# nhr-129 Nuclear Hormone Receptor family, Caenorhabditis elegans [A5JYV4]

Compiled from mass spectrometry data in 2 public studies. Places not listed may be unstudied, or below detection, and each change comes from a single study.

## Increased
* whole adult Caenorhabditis elegans worms fed E. coli HT115; tif-1A RNAi vs control RNAi at adult day 12: 2.2-fold (n=5)

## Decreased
* whole L1 larvae of Caenorhabditis elegans lin-52(n771) mutants; UV-B (60 mJ/cm2, 6 h) vs mock treatment: 2.2-fold (n=5)
* whole adult Caenorhabditis elegans worms fed E. coli HT115; ncl-1 RNAi vs control RNAi at adult day 2: 6.4-fold (n=5)
* whole adult Caenorhabditis elegans worms fed E. coli HT115; adult day 12 vs adult day 2, both control RNAi: 2.9-fold (n=5)